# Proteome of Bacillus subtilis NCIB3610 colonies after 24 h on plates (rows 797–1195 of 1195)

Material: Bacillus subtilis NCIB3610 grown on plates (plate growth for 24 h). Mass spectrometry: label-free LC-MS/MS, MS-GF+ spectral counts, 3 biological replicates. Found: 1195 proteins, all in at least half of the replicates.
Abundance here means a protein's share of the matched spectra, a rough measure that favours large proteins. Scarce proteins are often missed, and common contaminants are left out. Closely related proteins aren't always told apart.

ypmA – Uncharacterized protein YpmA — 0.019%
proA – Gamma-glutamyl phosphate reductase — 0.019%
ytwF – Putative sulfurtransferase YtwF — 0.019%
ywrF – Uncharacterized protein YwrF — 0.019%
dnaA – Chromosomal replication initiator protein DnaA — 0.019%
pyrR – Bifunctional protein PyrR — 0.019%
ecsA – ABC-type transporter ATP-binding protein EcsA — 0.019%
fur – Ferric uptake regulation protein — 0.019%
WP_003154310.1 – acyl carrier protein — 0.019%
WP_009966635.1 – hypothetical protein — 0.019%
glgA – Glycogen synthase — 0.019%
WP_003230430.1 – aspartate ammonia-lyase — 0.019%
WP_003244923.1 – 1-phosphofructokinase — 0.019%
ywlG – UPF0340 protein YwlG — 0.019%
WP_003229961.1 – 6-phosphogluconate dehydrogenase — 0.019%
yqfL – Putative pyruvate, phosphate dikinase regulatory protein — 0.019%
yuzM – Uncharacterized protein YuzM — 0.019%
ysmA – Uncharacterized protein YsmA — 0.019%
ylaK – Protein PhoH2 — 0.019%
pksG – Polyketide biosynthesis 3-hydroxy-3-methylglutaryl-ACP synthase PksG — 0.019%
stoA – Sporulation thiol-disulfide oxidoreductase A — 0.019%
ywqF – UDP-glucose 6-dehydrogenase YwqF — 0.019%
argC – N-acetyl-gamma-glutamyl-phosphate reductase — 0.019%
yobK – Immunity protein YobK — 0.019%
WP_003229246.1 – pullulanase — 0.019%
yhjR – Uncharacterized protein YhjR — 0.019%
queF – NADPH-dependent 7-cyano-7-deazaguanine reductase — 0.019%
WP_003243876.1 – phosphogluconate dehydrogenase (NADP(+)-dependent, decarboxylating) — 0.019%
est – Carboxylesterase — 0.019%
WP_003243944.1 – metal-dependent hydrolase — 0.019%
yuzD – Putative disulfide oxidoreductase YuzD — 0.018%
lipC – Spore germination lipase LipC — 0.017%
rex – Redox-sensing transcriptional repressor Rex — 0.017%
yurQ – Uncharacterized protein YurQ — 0.017%
cotC – Spore coat protein C — 0.017%
fabD – Malonyl CoA-acyl carrier protein transacylase — 0.017%
WP_009969578.1 – serine protease — 0.017%
ynfE – Uncharacterized protein YnfE — 0.017%
ymdB – 2',3'-cyclic-nucleotide 2'-phosphodiesterase — 0.017%
ABV89943.1 – chorismate mutase — 0.017%
WP_003226133.1 – RNA-binding protein — 0.017%
yclF – Uncharacterized transporter YclF — 0.017%
iolG – Inositol 2-dehydrogenase/D-chiro-inositol 3-dehydrogenase — 0.017%
accA – Acetyl-coenzyme A carboxylase carboxyl transferase subunit alpha — 0.017%
motA – Motility protein A — 0.017%
metQ – Methionine-binding lipoprotein MetQ — 0.017%
yqjZ – Uncharacterized protein YqjZ — 0.017%
ygzA – Uncharacterized protein YgzA — 0.017%
yrzI – Uncharacterized protein YrzI — 0.017%
ydcI – Uncharacterized protein YdcI — 0.017%
iscS1 – Putative cysteine desulfurase IscS 1 — 0.017%
sat – Sulfate adenylyltransferase — 0.017%
WP_009969024.1 – molecular chaperone DnaJ — 0.017%
htrA – Serine protease Do-like HtrA — 0.017%
WP_003243590.1 – oxidoreductase — 0.017%
WP_003232387.1 – LysR family transcriptional regulator — 0.017%
sdaAA – Probable L-serine dehydratase, alpha chain — 0.017%
yxbB – Uncharacterized protein YxbB — 0.017%
ymcA – Uncharacterized protein YmcA — 0.017%
yetH – Uncharacterized protein YetH — 0.017%
xynB – Beta-xylosidase — 0.017%
yqiK – Uncharacterized protein YqiK — 0.017%
WP_003245303.1 – polyketide synthase — 0.017%
gltT – Proton/sodium-glutamate symport protein — 0.017%
yitD – Phosphosulfolactate synthase — 0.017%
WP_003244006.1 – NUDIX hydrolase — 0.016%
yrpB – Probable nitronate monooxygenase — 0.016%, detected in 2 of 3
gmuD – 6-phospho-beta-glucosidase GmuD — 0.016%, detected in 2 of 3
dsdA – Probable D-serine dehydratase — 0.016%
WP_004398990.1 – inositol 2-dehydrogenase — 0.016%
yeeI – Probable transcriptional regulatory protein YeeI — 0.016%, detected in 2 of 3
ykaA – UPF0111 protein YkaA — 0.015%
ytzC – Uncharacterized protein YtzC — 0.015%
ykrA – Putative phosphatase YkrA — 0.015%
bshC – Putative cysteine ligase BshC — 0.015%
ispF – 2-C-methyl-D-erythritol 2,4-cyclodiphosphate synthase — 0.015%
folK – 2-amino-4-hydroxy-6-hydroxymethyldihydropteridine pyrophosphokinase — 0.015%
yhaM – 3'-5' exoribonuclease YhaM — 0.015%
nupO – Guanosine import ATP-binding protein NupO — 0.015%
prpE – Bis(5'-nucleosyl)-tetraphosphatase PrpE [asymmetrical] — 0.015%
ywqK – Immunity protein YwqK — 0.015%
ctaF – Cytochrome c oxidase subunit 4B — 0.015%
prpC – Protein phosphatase PrpC — 0.015%
cstA – Peptide transporter CstA — 0.015%
acuC – Acetoin utilization protein AcuC — 0.015%
yqzM – Uncharacterized membrane protein YqzM — 0.015%
cdaA – Cyclic di-AMP synthase CdaA — 0.015%
yckD – Uncharacterized protein YckD — 0.015%
ylxR – Uncharacterized protein YlxR — 0.015%
yrrS – Uncharacterized membrane protein YrrS — 0.015%
yxxD – Immunity protein YxxD — 0.015%
rbgA – Ribosome biogenesis GTPase A — 0.015%
phoP – Alkaline phosphatase synthesis transcriptional regulatory protein PhoP — 0.015%
ytzB – Uncharacterized protein YtzB — 0.015%
phoH – PhoH-like protein — 0.015%
feuA – Iron-uptake system-binding protein — 0.015%
dppD – Dipeptide transport ATP-binding protein DppD — 0.015%
WP_003229862.1 – aminoglycoside 6-adenylyltransferase AadK — 0.015%
WP_003230803.1 – threonine dehydratase — 0.015%
ptsA – Phosphotransferase enzyme IIA component PtsA — 0.015%
yjfA – Uncharacterized protein YjfA — 0.015%
ytbQ – Uncharacterized protein YtbQ — 0.015%
WP_009968380.1 – 5-methyltetrahydropteroyltriglutamate--homocysteine methyltransferase — 0.015%
WP_003233309.1 – NAD-dependent protein deacetylase — 0.015%
acuB – Acetoin utilization protein AcuB — 0.015%
yaaN – Uncharacterized protein YaaN — 0.015%
cwlD – Germination-specific N-acetylmuramoyl-L-alanine amidase — 0.015%
yteA – Uncharacterized protein YteA — 0.015%
cdoA – Cysteine dioxygenase — 0.015%
AGQ21242.1 – unknown (plasmid) — 0.014%
resB – Cytochrome c biogenesis protein ResB — 0.014%
kapB – Kinase-associated lipoprotein B — 0.014%
prmA – Ribosomal protein L11 methyltransferase — 0.014%
glvR – HTH-type transcriptional regulator GlvR — 0.014%
ypiA – TPR repeat-containing protein YpiA — 0.014%
ezrA – Septation ring formation regulator EzrA — 0.014%
yitW – Fe-S protein maturation auxiliary factor YitW — 0.014%
mgtE – Magnesium transporter MgtE — 0.014%
nfo – Probable endonuclease 4 — 0.014%
ydbM – Putative acyl-CoA dehydrogenase YdbM — 0.014%
rsbS – RsbT antagonist protein RsbS — 0.014%, detected in 2 of 3
ffh – Signal recognition particle protein — 0.013%, detected in 2 of 3
yraF – Spore coat protein F-like protein YraF — 0.013%
dus2 – Probable tRNA-dihydrouridine synthase 2 — 0.013%
yhcM – Uncharacterized protein YhcM — 0.013%
WP_003245990.1 – 4-hydroxy-3-methylbut-2-en-1-yl diphosphate synthase — 0.013%
yvdQ – Uncharacterized protein YvdQ — 0.013%
yraD – Spore coat protein F-like protein YraD — 0.013%
yxiE – Universal stress protein YxiE — 0.013%
folB – Dihydroneopterin aldolase — 0.013%
lgt – Phosphatidylglycerol--prolipoprotein diacylglyceryl transferase — 0.013%
oppC – Oligopeptide transport system permease protein OppC — 0.013%
mcsB – Protein-arginine kinase — 0.013%, detected in 2 of 3
ykzE – Uncharacterized protein YkzE — 0.013%
yjcH – Uncharacterized protein YjcH — 0.013%
pbpE – Penicillin-binding protein 4* — 0.013%
topA – DNA topoisomerase 1 — 0.013%
trmFO – Methylenetetrahydrofolate--tRNA-(uracil-5-)-methyltransferase TrmFO — 0.013%
yflT – General stress protein 17M — 0.013%
mnmA – tRNA-specific 2-thiouridylase MnmA — 0.013%
yabG – Sporulation-specific protease YabG — 0.013%
cheW – Chemotaxis protein CheW — 0.013%
WP_003227750.1 – phosphinothricin acetyltransferase — 0.013%
trhO – tRNA uridine(34) hydroxylase — 0.013%
rho – Transcription termination factor Rho — 0.013%
WP_003243575.1 – type VII secretion protein EssB — 0.013%
yjmD – Uncharacterized zinc-type alcohol dehydrogenase-like protein YjmD — 0.013%
WP_003243315.1 – sugar phosphate phosphatase — 0.013%
fhuD – Iron(3+)-hydroxamate-binding protein FhuD — 0.013%
yppE – Uncharacterized protein YppE — 0.013%
ywjG – Uncharacterized protein YwjG — 0.013%
pdaA – Peptidoglycan-N-acetylmuramic acid deacetylase PdaA — 0.013%
WP_003234654.1 – sodium:proline symporter — 0.013%
yfjD – Uncharacterized lipoprotein YfjD — 0.013%
skfC – Sporulation-killing factor biosynthesis protein SkfC — 0.013%
ftsY – Signal recognition particle receptor FtsY — 0.013%
yodH – Uncharacterized methyltransferase YodH — 0.013%
rimP – Ribosome maturation factor RimP — 0.013%
pth – Peptidyl-tRNA hydrolase — 0.013%
rpsQ – Small ribosomal subunit protein uS17 — 0.013%
rsbRC – RsbT co-antagonist protein RsbRC — 0.013%
patB – Cystathionine beta-lyase PatB — 0.013%
WP_003229953.1 – hypothetical protein — 0.013%
brxA – Bacilliredoxin BrxA — 0.013%
ispA – Farnesyl diphosphate synthase — 0.013%
spoIIAB – Anti-sigma F factor — 0.013%
WP_003230732.1 – KHG/KDPG aldolase — 0.013%
arsC – Arsenate reductase — 0.012%
ypjD – Uncharacterized protein YpjD — 0.012%
lepA – Elongation factor 4 — 0.012%
narH – Nitrate reductase beta chain — 0.012%
dhbB – Isochorismatase — 0.012%
ctsR – Transcriptional regulator CtsR — 0.012%
queC – 7-cyano-7-deazaguanine synthase — 0.012%
ylbP – Uncharacterized N-acetyltransferase YlbP — 0.012%
yozE – UPF0346 protein YozE — 0.012%
queA – S-adenosylmethionine:tRNA ribosyltransferase-isomerase — 0.012%
thiE – Thiamine-phosphate synthase — 0.012%
yqeK – Bis(5'-nucleosyl)-tetraphosphatase, symmetrical — 0.012%
dhbA – 2,3-dihydro-2,3-dihydroxybenzoate dehydrogenase — 0.012%
yvrP – Putative efflux system protein YvrP — 0.012%
yceE – Uncharacterized protein YceE — 0.012%
fliG – Flagellar motor switch protein FliG — 0.012%
helD – DNA helicase IV — 0.012%
WP_003230185.1 – transcriptional regulator — 0.012%
yesJ – Uncharacterized N-acetyltransferase YesJ — 0.012%
ydgI – Putative NAD(P)H nitroreductase YdgI — 0.012%
ykfD – Putative oligopeptide transport ATP-binding protein YkfD — 0.012%
WP_003229267.1 – hypothetical protein — 0.012%
WP_003234289.1 – positive regulation of sigma-B activity in response to salt and heat stress — 0.012%, detected in 2 of 3
polX – DNA polymerase/3'-5' exonuclease PolX — 0.012%, detected in 2 of 3
yorB – SPbeta prophage-derived uncharacterized protein YorB — 0.012%
yitV – Putative esterase YitV — 0.012%
yesY – Probable rhamnogalacturonan acetylesterase YesY — 0.012%
ytzH – Uncharacterized protein YtzH — 0.011%, detected in 2 of 3
WP_003245845.1 – endospore coat protein — 0.011%, detected in 2 of 3
yqfC – Uncharacterized protein YqfC — 0.011%
WP_003231648.1 – hypothetical protein — 0.011%
yfmL – Probable ATP-dependent RNA helicase YfmL — 0.011%
dltE – Uncharacterized oxidoreductase DltE — 0.011%
rsmH – Ribosomal RNA small subunit methyltransferase H — 0.011%
cotR – Putative sporulation hydrolase CotR — 0.011%
yodI – Uncharacterized protein YodI — 0.011%
yfhH – Uncharacterized protein YfhH — 0.011%
nusB – Transcription antitermination protein NusB — 0.011%
sinI – Protein SinI — 0.011%
rqcP – RQC P-site tRNA stabilizing factor — 0.011%
ispE – 4-diphosphocytidyl-2-C-methyl-D-erythritol kinase — 0.011%
WP_003244106.1 – hypothetical protein — 0.011%
AGQ21324.1 – unknown (plasmid) — 0.011%
WP_003245346.1 – Ku protein — 0.011%
aroK – Shikimate kinase — 0.011%
yqjN – Uncharacterized protein YqjN — 0.011%
cwlJ – Cell wall hydrolase CwlJ — 0.011%
lutB – Lactate utilization protein B — 0.011%, detected in 2 of 3
ribD – Riboflavin biosynthesis protein RibD — 0.011%, detected in 2 of 3
ypvA – Probable ATP-dependent helicase YpvA — 0.011%, detected in 2 of 3
cheY – Chemotaxis protein CheY — 0.01%
ysmB – Uncharacterized HTH-type transcriptional regulator YsmB — 0.01%
adhA – Probable formaldehyde dehydrogenase AdhA — 0.01%
yvdD – LOG family protein YvdD — 0.01%
ykpB – Uncharacterized oxidoreductase YkpB — 0.01%
walR – Transcriptional regulatory protein WalR — 0.01%
padR – Negative transcriptional regulator PadR — 0.01%
yhfN – Uncharacterized metalloprotease YhfN — 0.01%
yfmC – Fe(3+)-citrate-binding protein YfmC — 0.01%
pxpA – 5-oxoprolinase subunit A — 0.01%
gerPC – Probable spore germination protein GerPC — 0.01%
parC – DNA topoisomerase 4 subunit A — 0.01%
yfjP – Putative DNA-3-methyladenine glycosylase YfjP — 0.01%
WP_003234479.1 – NADPH-dependent oxidoreductase — 0.01%
mtrB – Transcription attenuation protein MtrB — 0.01%
purD – Phosphoribosylamine--glycine ligase — 0.01%
yonS – SPbeta prophage-derived uncharacterized lipoprotein YonS — 0.01%
WP_003242670.1 – hypothetical protein — 0.01%
copZ – Copper chaperone CopZ — 0.01%
dapF – Diaminopimelate epimerase — 0.01%
yutE – Putative RNase YutE — 0.01%
ytpA – Phospholipase YtpA — 0.01%
yodR – Probable coenzyme A transferase subunit beta — 0.01%
WP_003244717.1 – alkaline phosphatase — 0.01%
yybB – Probable metallo-hydrolase YybB — 0.01%
WP_003221910.1 – ribose-5-phosphate isomerase — 0.01%
yusI – Uncharacterized protein YusI — 0.01%
WP_003245220.1 – hypothetical protein — 0.01%
appC – Oligopeptide transport system permease protein AppC — 0.01%, detected in 2 of 3
ylaN – UPF0358 protein YlaN — 0.01%, detected in 2 of 3
yjjA – Uncharacterized protein YjjA — 0.01%, detected in 2 of 3
yugG – Uncharacterized HTH-type transcriptional regulator YugG — 0.01%, detected in 2 of 3
yugK – Probable NADH-dependent butanol dehydrogenase 2 — 0.01%
dapB – 4-hydroxy-tetrahydrodipicolinate reductase — 0.01%
ykuR – N-acetyldiaminopimelate deacetylase — 0.01%
ppnKA – NAD kinase 1 — 0.01%
uxuB – Uncharacterized oxidoreductase UxuB — 0.01%
yugU – UPF0047 protein YugU — 0.01%
yycO – Uncharacterized protein YycO — 0.01%
nrdF – Ribonucleoside-diphosphate reductase subunit beta — 0.01%, detected in 2 of 3
WP_003245203.1 – hypothetical protein — 0.01%, detected in 2 of 3
dinB – Protein DinB — 0.01%, detected in 2 of 3
narG – Nitrate reductase alpha chain — 0.01%, detected in 2 of 3
treA – Trehalose-6-phosphate hydrolase — 0.01%, detected in 2 of 3
rmlA – Glucose-1-phosphate thymidylyltransferase — 0.0087%, detected in 2 of 3
sspH – Small, acid-soluble spore protein H — 0.0087%, detected in 2 of 3
WP_003245826.1 – hypothetical protein — 0.0086%, detected in 2 of 3
yuzA – Uncharacterized membrane protein YuzA — 0.0086%, detected in 2 of 3
pdxT – Pyridoxal 5'-phosphate synthase subunit PdxT — 0.0086%, detected in 2 of 3
yizC – Uncharacterized protein YizC — 0.0086%, detected in 2 of 3
lplD – Alpha-galacturonidase — 0.0086%, detected in 2 of 3
ywsA – Uncharacterized protein YwsA — 0.0086%, detected in 2 of 3
sppA – Putative signal peptide peptidase SppA — 0.0086%, detected in 2 of 3
bsaA – Glutathione peroxidase homolog BsaA — 0.0086%, detected in 2 of 3
WP_003243196.1 – haloacid dehalogenase — 0.0086%, detected in 2 of 3
ydiR – Type II restriction enzyme BsuMI component YdiR — 0.0085%
era – GTPase Era — 0.0085%
ybeY – Endoribonuclease YbeY — 0.0085%
uppP – Undecaprenyl-diphosphatase — 0.0085%
namZ – Peptidoglycan beta-N-acetylmuramidase NamZ — 0.0085%
yrzL – UPF0297 protein YrzL — 0.0085%
mhqO – Putative ring-cleaving dioxygenase MhqO — 0.0085%
WP_003245546.1 – tRNA (cytidine(34)-2'-O)-methyltransferase — 0.0085%
yrzA – Uncharacterized protein YrzA — 0.0085%
ylmE – Pyridoxal phosphate homeostasis protein — 0.0085%
fer – Ferredoxin — 0.0085%
yjqC – Uncharacterized protein YjqC — 0.0085%
ndoA – Endoribonuclease EndoA — 0.0085%
WP_004398588.1 – hypothetical protein — 0.0085%
ftsX – Cell division protein FtsX — 0.0085%
minD – Septum site-determining protein MinD — 0.0085%
gbsR – HTH-type transcriptional repressor GbsR — 0.0085%
WP_003244948.1 – flagellar M-ring protein FliF — 0.0085%
ecsB – Protein EcsB — 0.0084%
yhfQ – Putative ABC transporter substrate-binding lipoprotein YhfQ — 0.0084%
coaBC – Coenzyme A biosynthesis bifunctional protein CoaBC — 0.0084%
purT – Formate-dependent phosphoribosylglycinamide formyltransferase — 0.0084%
msrB – Peptide methionine sulfoxide reductase MsrB — 0.0084%
yqeG – Probable phosphatase YqeG — 0.0084%
guaC – GMP reductase — 0.0084%
yvfG – Uncharacterized protein YvfG — 0.0084%
yrkE – Uncharacterized protein YrkE — 0.0084%
ilvK – Branched-chain-amino-acid aminotransferase 2 — 0.0084%
yutC – Uncharacterized lipoprotein YutC — 0.0084%
AGM61727.1 – Rap phosphatase (plasmid) — 0.0084%, detected in 2 of 3
yxjG – Uncharacterized protein YxjG — 0.0084%, detected in 2 of 3
purR – Purine biosynthesis transcriptional repressor PurR — 0.0084%, detected in 2 of 3
acoL – Dihydrolipoyl dehydrogenase — 0.0084%, detected in 2 of 3
ykuI – Uncharacterized EAL-domain containing protein YkuI — 0.0083%, detected in 2 of 3
yisY – AB hydrolase superfamily protein YisY — 0.0083%, detected in 2 of 3
WP_003245841.1 – polyketide synthase — 0.0083%, detected in 2 of 3
khpA – RNA-binding protein KhpA — 0.0083%
araR – Arabinose metabolism transcriptional repressor — 0.0083%
yugP – Putative membrane protease YugP — 0.0083%
yopO – SPbeta prophage-derived uncharacterized HTH-type transcriptional regulator YopO — 0.0083%
AGQ21235.1 – unknown (plasmid) — 0.0083%
cysC – Probable adenylyl-sulfate kinase — 0.0083%
WP_003151132.1 – 50S ribosomal protein L31 — 0.0083%
ywcA – Uncharacterized symporter YwcA — 0.0083%
yclE – AB hydrolase superfamily protein YclE — 0.0083%
spoVAC – Stage V sporulation protein AC — 0.0083%
hemAT – Heme-based aerotactic transducer HemAT — 0.0083%
cshB – DEAD-box ATP-dependent RNA helicase CshB — 0.0083%
hpr – DNA-binding transcriptional repressor ScoC — 0.0083%
mutSB – Putative endonuclease MutS2 — 0.0083%
yfjR – Uncharacterized oxidoreductase YfjR — 0.0083%
WP_003243178.1 – UDP-N-acetyl glucosamine 2-epimerase — 0.0083%
bmrA – Multidrug resistance ABC transporter ATP-binding/permease protein BmrA — 0.0083%
metN – Methionine import ATP-binding protein MetN — 0.0083%
panC – Pantothenate synthetase — 0.0083%
dynA – Dynamin-like protein A — 0.0082%, detected in 2 of 3
qdoI – Quercetin 2,3-dioxygenase — 0.0082%, detected in 2 of 3
prp – Ribosomal processing cysteine protease Prp — 0.0082%, detected in 2 of 3
rsmB – Probable ribosomal RNA small subunit methyltransferase B — 0.0082%, detected in 2 of 3
mnmG – tRNA uridine 5-carboxymethylaminomethyl modification enzyme MnmG — 0.0082%, detected in 2 of 3
ylyB – Uncharacterized RNA pseudouridine synthase YlyB — 0.0082%, detected in 2 of 3
sunS – SPbeta prophage-derived glycosyltransferase SunS — 0.0082%, detected in 2 of 3
smc – Chromosome partition protein Smc — 0.0082%, detected in 2 of 3
WP_009967131.1 – flavodoxin — 0.0082%, detected in 2 of 3
rapB – Response regulator aspartate phosphatase B — 0.0082%, detected in 2 of 3
yvbT – Uncharacterized protein YvbT — 0.0081%, detected in 2 of 3
yutD – Putative antitoxin YutD — 0.0081%, detected in 2 of 3
yerH – Uncharacterized lipoprotein YerH — 0.0081%, detected in 2 of 3
ypuA – Uncharacterized protein YpuA — 0.0081%, detected in 2 of 3
uvrB – UvrABC system protein B — 0.0081%, detected in 2 of 3
trpS – Tryptophan--tRNA ligase — 0.0081%, detected in 2 of 3
bdr – Bacilliredoxin reductase Bdr — 0.0081%, detected in 2 of 3
cgoX – Coproporphyrinogen III oxidase — 0.0081%, detected in 2 of 3
nudF – ADP-ribose pyrophosphatase — 0.0065%, detected in 2 of 3
yjqA – Uncharacterized protein YjqA — 0.0065%, detected in 2 of 3
mrgA – Metalloregulation DNA-binding stress protein — 0.0065%, detected in 2 of 3
yktD – Putative S-adenosyl-L-methionine-dependent methyltransferase YktD — 0.0065%, detected in 2 of 3
hfq – RNA-binding protein Hfq — 0.0065%, detected in 2 of 3
yhcW – Putative phosphatase YhcW — 0.0065%, detected in 2 of 3
rapF – Regulatory protein RapF — 0.0065%, detected in 2 of 3
cotH – Inner spore coat protein H — 0.0065%, detected in 2 of 3
pucR – Purine catabolism regulatory protein — 0.0065%, detected in 2 of 3
tagF – Teichoic acid poly(glycerol phosphate) polymerase — 0.0065%, detected in 2 of 3
yraG – Spore coat protein F-like protein YraG — 0.0065%, detected in 2 of 3
yoaJ – Expansin-YoaJ — 0.0064%, detected in 2 of 3
ykvT – Uncharacterized protein YkvT — 0.0064%, detected in 2 of 3
fabL – Enoyl-[acyl-carrier-protein] reductase [NADPH] FabL — 0.0064%, detected in 2 of 3
yerB – Putative lipoprotein YerB — 0.0064%, detected in 2 of 3
htpX – Protease HtpX homolog — 0.0064%, detected in 2 of 3
snaA – S-alkylcysteine N-acetyltransferase — 0.0064%, detected in 2 of 3
WP_003243456.1 – arylamine N-acetyltransferase — 0.0064%, detected in 2 of 3
spoIIIAG – Stage III sporulation protein AG — 0.0064%, detected in 2 of 3
ftsE – Cell division ATP-binding protein FtsE — 0.0064%, detected in 2 of 3
yneN – Thioredoxin-like protein YneN — 0.0064%, detected in 2 of 3
pdaB – Probable polysaccharide deacetylase PdaB — 0.0064%, detected in 2 of 3
yjbM – GTP pyrophosphokinase YjbM — 0.0064%, detected in 2 of 3
aroD – 3-dehydroquinate dehydratase — 0.0063%
mhqE – Putative ring-cleaving dioxygenase MhqE — 0.0063%
yugS – UPF0053 protein YugS — 0.0063%
uvrA – UvrABC system protein A — 0.0063%
pdhI – Pyruvate dehydrogenase inhibitor — 0.0063%
yclG – Uncharacterized protein YclG — 0.0063%
fabHA – Beta-ketoacyl-[acyl-carrier-protein] synthase III 1 — 0.0063%
WP_003227785.1 – large conductance mechanosensitive channel protein MscL — 0.0063%
bcaP – Branched-chain amino acid permease BcaP — 0.0063%
rsbV – Anti-sigma-B factor antagonist — 0.0062%, detected in 2 of 3
darA – Cyclic di-AMP receptor A — 0.0062%, detected in 2 of 3
yqfB – Membrane protein YqfB — 0.0062%, detected in 2 of 3
yabD – Uncharacterized metal-dependent hydrolase YabD — 0.0062%, detected in 2 of 3
WP_003244999.1 – endonuclease — 0.0062%, detected in 2 of 3
topB – DNA topoisomerase 3 — 0.0062%, detected in 2 of 3
tyrA – Prephenate dehydrogenase — 0.0062%, detected in 2 of 3
yfiR – Uncharacterized HTH-type transcriptional regulator YfiR — 0.0062%, detected in 2 of 3
WP_019846916.1 – oxidoreductase — 0.0062%, detected in 2 of 3
rok – Repressor Rok — 0.0062%, detected in 2 of 3
WP_003245238.1 – flavohemoprotein — 0.0062%, detected in 2 of 3
yheD – Endospore coat-associated protein YheD — 0.0062%, detected in 2 of 3
comZ – ComG operon repressor — 0.0061%, detected in 2 of 3
WP_015649911.1 – RNA polymerase sporulation-specific sigma-K factor precursor Sigma-27 SpoIVCB — 0.0061%, detected in 2 of 3
yjcP – Uncharacterized protein YjcP — 0.0061%, detected in 2 of 3
yojF – Uncharacterized protein YojF — 0.0061%, detected in 2 of 3
yjcK – Probable N-acetyltransferase YjcK — 0.0061%, detected in 2 of 3
WP_042331177.1 – PTS mannitol transporter subunit IIA — 0.0061%, detected in 2 of 3
thyA1 – Thymidylate synthase 1 — 0.0061%, detected in 2 of 3
fadR – Fatty acid metabolism regulator protein — 0.0061%, detected in 2 of 3
paiA – Spermidine/spermine N(1)-acetyltransferase — 0.0061%, detected in 2 of 3
WP_009968952.1 – DNA recombination/repair protein RecA — 0.0061%, detected in 2 of 3